## Macaca mulatta EGK_21453 Ig-like domain-containing protein

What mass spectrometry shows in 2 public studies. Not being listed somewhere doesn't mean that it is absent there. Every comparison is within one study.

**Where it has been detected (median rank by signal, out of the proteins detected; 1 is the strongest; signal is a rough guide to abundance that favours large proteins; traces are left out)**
• femoral vein — rank 640 of 3300 (1 study)
• carotid artery — rank 990 of 4500 (1 study)
• lung — rank 1400 of 6200 (1 study)
• ileocecum — rank 2100 of 5300 (1 study)
• kidney — rank 2300 of 5900 (1 study)
• ovary — rank 2700 of 4400 (1 study)
• spleen — rank 3300 of 6400 (1 study)
• duodenum — rank 3500 of 5900 (1 study)

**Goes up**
• rejection ongoing vs surviving non-rejected graft — aqueous humor of rhesus macaques with porcine corneal xenografts — 2.9-fold (n=5)